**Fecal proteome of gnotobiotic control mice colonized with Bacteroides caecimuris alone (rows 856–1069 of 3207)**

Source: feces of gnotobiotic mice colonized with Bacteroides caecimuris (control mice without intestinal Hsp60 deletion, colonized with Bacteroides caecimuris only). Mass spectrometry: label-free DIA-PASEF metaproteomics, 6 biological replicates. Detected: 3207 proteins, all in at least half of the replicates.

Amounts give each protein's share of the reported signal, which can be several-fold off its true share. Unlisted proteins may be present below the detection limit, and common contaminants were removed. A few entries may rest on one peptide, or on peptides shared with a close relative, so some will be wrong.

856. 14-3-3 protein sigma (Sfn/Ywhag/Ywhae/…) from Mus musculus  170 ppm
857. Energy-dependent translational throttle protein EttA (ettA) from Bacteroides caecimuris  170 ppm
858. Elongation factor 1-alpha 1 (Eef1a1) from Mus musculus  170 ppm
859. DUF3298 domain-containing protein (A4V03_07305) from Bacteroides caecimuris  170 ppm
860. Choloylglycine hydrolase (A4V03_14545) from Bacteroides caecimuris  170 ppm
861. UDP-N-acetylmuramoylalanine--D-glutamate ligase (murD) from Bacteroides caecimuris  170 ppm
862. Alpha-amylase (A4V03_08895) from Bacteroides caecimuris  170 ppm
863. histidine kinase (A4V03_18945) from Bacteroides caecimuris  170 ppm
864. Glycoside hydrolase family 92 protein (A4V03_00900) from Bacteroides caecimuris  170 ppm
865. DUF4458 domain-containing protein (A4V03_15455) from Bacteroides caecimuris  170 ppm
866. N-acetyltransferase (A4V03_17755) from Bacteroides caecimuris  170 ppm
867. Carbonic anhydrase 4 (Ca4) from Mus musculus  170 ppm
868. Uncharacterized protein (A4V03_03885) from Bacteroides caecimuris  170 ppm
869. DNA-binding protein (A4V03_08365) from Bacteroides caecimuris  170 ppm
870. N-acetylglucosamine-6-sulfatase (Gns) from Mus musculus  170 ppm
871. Large ribosomal subunit assembly factor BipA (typA) from Bacteroides caecimuris  170 ppm
872. ATPase WRNIP1 (Wrnip1) from Mus musculus  170 ppm
873. DUF3868 domain-containing protein (A4V03_09870) from Bacteroides caecimuris  170 ppm
874. Lysozyme C-1 (Lyz1) from Mus musculus  170 ppm
875. Small ribosomal subunit protein uS19 (rpsS) from Bacteroides caecimuris  160 ppm
876. Ras-related protein Rab-15 (Rab15) from Mus musculus  160 ppm
877. Haloacid dehalogenase (A4V03_15700) from Bacteroides caecimuris  160 ppm
878. Uncharacterized protein (A4V03_15495) from Bacteroides caecimuris  160 ppm
879. Acyl-CoA thioester hydrolase (A4V03_01660) from Bacteroides caecimuris  160 ppm
880. 3-isopropylmalate dehydratase small subunit (leuD) from Bacteroides caecimuris  160 ppm
881. NPC intracellular cholesterol transporter 2 (Npc2) from Mus musculus  160 ppm
882. Uncharacterized protein (A4V03_06320) from Bacteroides caecimuris  160 ppm
883. Glutamate synthase (NADPH), homotetrameric (A4V03_02875) from Bacteroides caecimuris  160 ppm
884. Beta-ketoacyl-[acyl-carrier-protein] synthase III (fabH) from Bacteroides caecimuris  160 ppm
885. Transglutaminase (A4V03_03300) from Bacteroides caecimuris  160 ppm
886. Glutamine--fructose-6-phosphate aminotransferase [isomerizing] (glmS) from Bacteroides caecimuris  160 ppm
887. Nucleophosmin (Npm1) from Mus musculus  160 ppm
888. Long-chain fatty acid--CoA ligase (A4V03_20010) from Bacteroides caecimuris  160 ppm
889. S-adenosylmethionine:tRNA ribosyltransferase-isomerase (queA) from Bacteroides caecimuris  160 ppm
890. Peptidase M48 (A4V03_05685) from Bacteroides caecimuris  160 ppm
891. Endonuclease (A4V03_20055) from Bacteroides caecimuris  160 ppm
892. Na(+)-translocating NADH-quinone reductase subunit C (nqrC) from Bacteroides caecimuris  160 ppm
893. Ribulose-phosphate 3-epimerase (rpe) from Bacteroides caecimuris  160 ppm
894. UDP-N-acetylmuramoyl-L-alanyl-D-glutamate--2,6-diaminopimelate ligase (murE) from Bacteroides caecimuris  160 ppm
895. Quinolinate synthase (nadA) from Bacteroides caecimuris  160 ppm
896. Cytochrome c oxidase subunit 4 isoform 1, mitochondrial (Cox4i1) from Mus musculus  160 ppm
897. Serine/threonine-protein kinase N3 (Pkn3) from Mus musculus  160 ppm
898. Uncharacterized protein (A4V03_04415) from Bacteroides caecimuris  160 ppm
899. Riboflavin synthase (A4V03_10855) from Bacteroides caecimuris  160 ppm
900. 1,4-alpha-glucan branching enzyme (A4V03_08900) from Bacteroides caecimuris  160 ppm
901. Uncharacterized protein (A4V03_11190) from Bacteroides caecimuris  160 ppm
902. Keratin, type II cytoskeletal 8 (Krt8) from Mus musculus  160 ppm
903. Bleomycin hydrolase (Blmh) from Mus musculus  160 ppm
904. Mannonate dehydratase (uxuA) from Bacteroides caecimuris  160 ppm
905. ATP synthase subunit c (atpE) from Bacteroides caecimuris  160 ppm
906. D-xylose transporter XylE (xylE) from Bacteroides caecimuris  160 ppm
907. Ig kappa chain V-VI region XRPC 44 (P01675) from Mus musculus  160 ppm
908. Transcriptional regulator (A4V03_18350) from Bacteroides caecimuris  160 ppm
909. ATP synthase subunit beta (atpD) from Bacteroides caecimuris  160 ppm
910. Transcriptional regulator (A4V03_00535) from Bacteroides caecimuris  160 ppm
911. Glycoside hydrolase (A4V03_02485) from Bacteroides caecimuris  160 ppm
912. DUF2723 domain-containing protein (A4V03_18545) from Bacteroides caecimuris  160 ppm
913. Synaptophysin-like protein 1 (Sypl1) from Mus musculus  160 ppm
914. MFS transporter (A4V03_06595) from Bacteroides caecimuris  160 ppm
915. 3-dehydroquinate dehydratase (aroQ) from Bacteroides caecimuris  160 ppm
916. DUF4906 domain-containing protein (A4V03_09855) from Bacteroides caecimuris  160 ppm
917. Aldehyde dehydrogenase family 3 member A2 (Aldh3a2) from Mus musculus  160 ppm
918. Large-conductance mechanosensitive channel (mscL) from Bacteroides caecimuris  160 ppm
919. Transmembrane 4 L6 family member 20 (Tm4sf20) from Mus musculus  160 ppm
920. Alanine racemase (A4V03_02100) from Bacteroides caecimuris  160 ppm
921. Lysosomal dipeptide transporter MFSD1 (A4V03_03210) from Bacteroides caecimuris  160 ppm
922. Isoleucine--tRNA ligase (ileS) from Bacteroides caecimuris  160 ppm
923. 4-hydroxy-3-methylbut-2-en-1-yl diphosphate synthase (flavodoxin) (ispG) from Bacteroides caecimuris  160 ppm
924. Diamine oxidase [copper-containing] (Aoc1) from Mus musculus  150 ppm
925. Histidine biosynthesis bifunctional protein HisIE (hisI) from Bacteroides caecimuris  150 ppm
926. Non-selective voltage-gated ion channel VDAC1 (Vdac1) from Mus musculus  150 ppm
927. Bile salt-activated lipase (Cel) from Mus musculus  150 ppm
928. Semaphorin-3G (Sema3g) from Mus musculus  150 ppm
929. Ion-translocating oxidoreductase complex subunit B (rnfB) from Bacteroides caecimuris  150 ppm
930. Claudin-4 (Cldn4) from Mus musculus  150 ppm
931. asparaginase (A4V03_10250) from Bacteroides caecimuris  150 ppm
932. L-aspartate oxidase (A4V03_18315) from Bacteroides caecimuris  150 ppm
933. Ig kappa chain V-III region PC 3741/TEPC 111 (P01660) from Mus musculus  150 ppm
934. Ribosome-recycling factor (frr) from Bacteroides caecimuris  150 ppm
935. Sodium-dependent neutral amino acid transporter B(0)AT1 (Slc6a19) from Mus musculus  150 ppm
936. mannose-1-phosphate guanylyltransferase (A4V03_10130) from Bacteroides caecimuris  150 ppm
937. Guanine nucleotide-binding protein G(I)/G(S)/G(T) subunit beta-1 (Gnb1/Gnb2) from Mus musculus  150 ppm
938. Protein AMBP (Ambp) from Mus musculus  150 ppm
939. DNA translocase FtsK (A4V03_02980) from Bacteroides caecimuris  150 ppm
940. DUF4295 domain-containing protein (A4V03_20425) from Bacteroides caecimuris  150 ppm
941. Multifunctional fusion protein (bioB) from Bacteroides caecimuris  150 ppm
942. Carboxylesterase 1C (Ces1c/Ces1/Ces1d) from Mus musculus  150 ppm
943. Flagellar motor protein MotB (A4V03_18170) from Bacteroides caecimuris  150 ppm
944. beta-galactosidase (A4V03_02285) from Bacteroides caecimuris  150 ppm
945. Transporter (A4V03_13330) from Bacteroides caecimuris  150 ppm
946. 23S rRNA (Uracil-5-)-methyltransferase RumA (A4V03_09585) from Bacteroides caecimuris  150 ppm
947. Lipoprotein (A4V03_13250) from Bacteroides caecimuris  150 ppm
948. Sodium/potassium-transporting ATPase subunit alpha-1 (Atp1a1) from Mus musculus  150 ppm
949. Uncharacterized protein (A4V03_13755) from Bacteroides caecimuris  150 ppm
950. 2-isopropylmalate synthase (A4V03_12880) from Bacteroides caecimuris  150 ppm
951. Ig kappa chain V-V region HP 123E6 (P01646) from Mus musculus  150 ppm
952. GNAT family N-acetyltransferase (A4V03_19650) from Bacteroides caecimuris  150 ppm
953. Ribonuclease Y (rny) from Bacteroides caecimuris  150 ppm
954. RagB/SusD family nutrient uptake outer membrane protein (A4V03_02330) from Bacteroides caecimuris  150 ppm
955. Biosynthetic arginine decarboxylase (speA) from Bacteroides caecimuris  150 ppm
956. 7-alpha-hydroxysteroid dehydrogenase (A4V03_12960) from Bacteroides caecimuris  150 ppm
957. Alpha-L-fucosidase (A4V03_00260) from Bacteroides caecimuris  150 ppm
958. Uncharacterized protein (A4V03_13400) from Bacteroides caecimuris  150 ppm
959. Cupin (A4V03_14495) from Bacteroides caecimuris  150 ppm
960. Phospholipase D1 (Pld1) from Mus musculus  150 ppm
961. Hydroxyacyl-coenzyme A dehydrogenase, mitochondrial (Hadh) from Mus musculus  150 ppm
962. TetR family transcriptional regulator (A4V03_03845) from Bacteroides caecimuris  150 ppm
963. V-type ATP synthase subunit E (A4V03_10555) from Bacteroides caecimuris  140 ppm
964. 14-3-3 protein epsilon (Ywhae) from Mus musculus  140 ppm
965. Single-stranded DNA-binding protein (A4V03_11480) from Bacteroides caecimuris  140 ppm
966. Ig kappa chain V-II region 7S34.1 (P01630) from Mus musculus  140 ppm
967. Fimbrillin family protein (A4V03_02305) from Bacteroides caecimuris  140 ppm
968. Alpha-actinin-3 (Actn3) from Mus musculus  140 ppm
969. Energy transducer TonB (A4V03_13430) from Bacteroides caecimuris  140 ppm
970. Glycosyl transferase (A4V03_10520) from Bacteroides caecimuris  140 ppm
971. AAA family ATPase (A4V03_08990) from Bacteroides caecimuris  140 ppm
972. Cysteine synthase (cysK) from Bacteroides caecimuris  140 ppm
973. Histone H2B type 1-M (H2bc14/H2bc1/H2bc9/…) from Mus musculus  140 ppm
974. AAA family ATPase (A4V03_15680) from Bacteroides caecimuris  140 ppm
975. Nexilin (Nexn) from Mus musculus  140 ppm
976. Pyridine nucleotide-disulfide oxidoreductase (A4V03_15480) from Bacteroides caecimuris  140 ppm
977. Rhamnulose-1-phosphate aldolase (A4V03_00865) from Bacteroides caecimuris  140 ppm
978. Carboxypeptidase A2 (Cpa2) from Mus musculus  140 ppm
979. UvrABC system protein A (A4V03_12555) from Bacteroides caecimuris  140 ppm
980. Chromosome-associated kinesin KIF4 (Kif4) from Mus musculus  140 ppm
981. Hsp70 family protein (A4V03_02755) from Bacteroides caecimuris  140 ppm
982. Phosphatidylcholine translocator ABCB4 (Abcb4/Abcb1a) from Mus musculus  140 ppm
983. Glycoside hydrolase family 125 protein (A4V03_18740) from Bacteroides caecimuris  140 ppm
984. Histidine biosynthesis bifunctional protein HisB (hisB) from Bacteroides caecimuris  140 ppm
985. cAMP and cAMP-inhibited cGMP 3',5'-cyclic phosphodiesterase 10A (Pde10a) from Mus musculus  140 ppm
986. Carboxynorspermidine/carboxyspermidine decarboxylase (A4V03_09345) from Bacteroides caecimuris  140 ppm
987. RNA polymerase sigma factor RpoD/SigA (A4V03_10810) from Bacteroides caecimuris  140 ppm
988. Chromosome partitioning protein ParA (A4V03_01540) from Bacteroides caecimuris  140 ppm
989. Glutamate racemase (murI) from Bacteroides caecimuris  140 ppm
990. Deoxyuridine 5'-triphosphate nucleotidohydrolase (dut) from Bacteroides caecimuris  140 ppm
991. Fe-S cluster assembly ATPase SufC (A4V03_19420) from Bacteroides caecimuris  140 ppm
992. Platelet glycoprotein 4 (Cd36) from Mus musculus  140 ppm
993. Glycerate dehydrogenase (A4V03_07090) from Bacteroides caecimuris  140 ppm
994. Endonuclease GajA/Old nuclease/RecF-like AAA domain-containing protein (A4V03_04860) from Bacteroides caecimuris  140 ppm
995. SusC/RagA family TonB-linked outer membrane protein (A4V03_18935) from Bacteroides caecimuris  140 ppm
996. Glycosyl hydrolase-like 10 domain-containing protein (A4V03_12550) from Bacteroides caecimuris  140 ppm
997. 5'-nucleotidase SurE (surE) from Bacteroides caecimuris  140 ppm
998. GDP-L-fucose synthase (fcl) from Bacteroides caecimuris  140 ppm
999. Uncharacterized protein (A4V03_00955) from Bacteroides caecimuris  140 ppm
1000. Immunoglobulin kappa variable 5-48 (Igkv5-48) from Mus musculus  140 ppm
1001. Annexin A3 (Anxa3) from Mus musculus  140 ppm
1002. Aspartate aminotransferase (A4V03_19245) from Bacteroides caecimuris  140 ppm
1003. ATP synthase F(1) complex subunit alpha, mitochondrial (Atp5f1a) from Mus musculus  140 ppm
1004. Neurogenic locus notch homolog protein 2 (Notch2) from Mus musculus  130 ppm
1005. Serine--tRNA ligase (serS) from Bacteroides caecimuris  130 ppm
1006. Vitellogenin II (A4V03_06430) from Bacteroides caecimuris  130 ppm
1007. Uridine kinase (udk) from Bacteroides caecimuris  130 ppm
1008. Isoprenyl synthetase (A4V03_13425) from Bacteroides caecimuris  130 ppm
1009. Aspartate carbamoyltransferase regulatory chain (pyrI) from Bacteroides caecimuris  130 ppm
1010. Villin-1 (Vil1) from Mus musculus  130 ppm
1011. Glycosyl hydrolase (A4V03_06515) from Bacteroides caecimuris  130 ppm
1012. Plasma protease C1 inhibitor (Serping1) from Mus musculus  130 ppm
1013. Aspartate carbamoyltransferase (pyrB) from Bacteroides caecimuris  130 ppm
1014. prephenate dehydratase (A4V03_01640) from Bacteroides caecimuris  130 ppm
1015. Superoxide dismutase (A4V03_09480) from Bacteroides caecimuris  130 ppm
1016. Formate-dependent phosphoribosylglycinamide formyltransferase (purT) from Bacteroides caecimuris  130 ppm
1017. Calcium-binding tyrosine phosphorylation-regulated protein (Cabyr) from Mus musculus  130 ppm
1018. Ferredoxin (A4V03_08550) from Bacteroides caecimuris  130 ppm
1019. Chorismate synthase (aroC) from Bacteroides caecimuris  130 ppm
1020. Superoxide dismutase [Mn], mitochondrial (Sod2) from Mus musculus  130 ppm
1021. Aldehyde dehydrogenase, mitochondrial (Aldh2) from Mus musculus  130 ppm
1022. Glycosyl transferase family 1 (A4V03_19265) from Bacteroides caecimuris  130 ppm
1023. Protein-disulfide isomerase (A4V03_11765) from Bacteroides caecimuris  130 ppm
1024. Uncharacterized protein (A4V03_13695) from Bacteroides caecimuris  130 ppm
1025. Protease (A4V03_15445) from Bacteroides caecimuris  130 ppm
1026. 3-methyl-2-oxobutanoate hydroxymethyltransferase (panB) from Bacteroides caecimuris  130 ppm
1027. DUF4988 domain-containing protein (A4V03_19145) from Bacteroides caecimuris  130 ppm
1028. Glycosyl hydrolase family 76 (A4V03_18750) from Bacteroides caecimuris  130 ppm
1029. RNA pseudouridine synthase (A4V03_00895) from Bacteroides caecimuris  130 ppm
1030. Proteasome subunit alpha type-6 (Psma6) from Mus musculus  130 ppm
1031. Dehydrogenase (A4V03_00005) from Bacteroides caecimuris  130 ppm
1032. cysteine-S-conjugate beta-lyase (A4V03_02230) from Bacteroides caecimuris  130 ppm
1033. Serine protease (A4V03_01435) from Bacteroides caecimuris  130 ppm
1034. Winged helix-turn-helix domain-containing protein (A4V03_09755) from Bacteroides caecimuris  130 ppm
1035. Peptidylprolyl isomerase (A4V03_01225) from Bacteroides caecimuris  130 ppm
1036. Histidinol-phosphate aminotransferase (hisC) from Bacteroides caecimuris  130 ppm
1037. RagB/SusD family nutrient uptake outer membrane protein (A4V03_02805) from Bacteroides caecimuris  130 ppm
1038. Oxaloacetate tautomerase FAHD1, mitochondrial (Fahd1) from Mus musculus  130 ppm
1039. Glucuronyl hydrolase (A4V03_19115) from Bacteroides caecimuris  130 ppm
1040. Coenzyme A biosynthesis bifunctional protein CoaBC (coaBC) from Bacteroides caecimuris  130 ppm
1041. Chaperone protein ClpB (clpB) from Bacteroides caecimuris  130 ppm
1042. 2-dehydropantoate 2-reductase (A4V03_18085) from Bacteroides caecimuris  130 ppm
1043. GTPase HflX (hflX) from Bacteroides caecimuris  130 ppm
1044. Phosphate acetyltransferase (A4V03_00525) from Bacteroides caecimuris  130 ppm
1045. Dihydrolipoyl dehydrogenase (A4V03_18325) from Bacteroides caecimuris  130 ppm
1046. Carbon starvation protein A (A4V03_12570) from Bacteroides caecimuris  130 ppm
1047. Sodium channel protein type 3 subunit alpha (Scn3a/Scn5a) from Mus musculus  130 ppm
1048. Adenylate kinase (adk) from Bacteroides caecimuris  130 ppm
1049. Lipopolysaccharide-assembly (A4V03_03195) from Bacteroides caecimuris  130 ppm
1050. Ezrin (Ezr) from Mus musculus  120 ppm
1051. Glycerol-3-phosphate dehydrogenase (A4V03_13740) from Bacteroides caecimuris  120 ppm
1052. Tetratricopeptide repeat protein 28 (Ttc28) from Mus musculus  120 ppm
1053. Peptidase M16 (A4V03_01310) from Bacteroides caecimuris  120 ppm
1054. Rpn family recombination-promoting nuclease/putative transposase (A4V03_10420) from Bacteroides caecimuris  120 ppm
1055. Lipoprotein (A4V03_08725) from Bacteroides caecimuris  120 ppm
1056. FAD-dependent oxidoreductase (A4V03_06760) from Bacteroides caecimuris  120 ppm
1057. Serpin I2 (Serpini2) from Mus musculus  120 ppm
1058. Collagenase (A4V03_17860) from Bacteroides caecimuris  120 ppm
1059. Peroxiredoxin-1 (Prdx1) from Mus musculus  120 ppm
1060. Formate--tetrahydrofolate ligase (fhs) from Bacteroides caecimuris  120 ppm
1061. Aspartate aminotransferase (A4V03_11410) from Bacteroides caecimuris  120 ppm
1062. DUF4348 domain-containing protein (A4V03_18905) from Bacteroides caecimuris  120 ppm
1063. Signal recognition particle receptor FtsY (ftsY) from Bacteroides caecimuris  120 ppm
1064. tRNA modification GTPase MnmE (mnmE) from Bacteroides caecimuris  120 ppm
1065. Magnesium chelatase (A4V03_14060) from Bacteroides caecimuris  120 ppm
1066. Alkaline protease (A4V03_01505) from Bacteroides caecimuris  120 ppm
1067. Methylenetetrahydrofolate reductase (A4V03_01105) from Bacteroides caecimuris  120 ppm
1068. Acyl-[acyl-carrier-protein] thioesterase (A4V03_13505) from Bacteroides caecimuris  120 ppm
1069. histidine kinase (A4V03_00255) from Bacteroides caecimuris  120 ppm